## pcrA, ATP-dependent DNA helicase, Mycolicibacterium smegmatis

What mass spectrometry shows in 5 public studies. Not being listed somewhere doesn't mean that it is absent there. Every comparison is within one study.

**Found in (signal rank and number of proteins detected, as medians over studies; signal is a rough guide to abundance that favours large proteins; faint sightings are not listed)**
  cultured cells: #1100 of 3600 (4 studies, 900 to 1300)

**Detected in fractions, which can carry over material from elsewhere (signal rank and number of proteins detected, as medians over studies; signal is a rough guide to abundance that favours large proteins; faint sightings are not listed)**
  cultured cells, soluble fraction: #330 of 1600 (1 study)
  cultured cells, ribosomes: #540 of 3100 (1 study)

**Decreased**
  ΔaltRP deletion vs ΔaltRP complemented with the altRP operon, zinc-limited [ribosomes purified by sucrose cushion from Mycolicibacterium smegmatis mc2155 cultured in Sauton's medium without zinc supplementation]: 2.2-fold (n=5)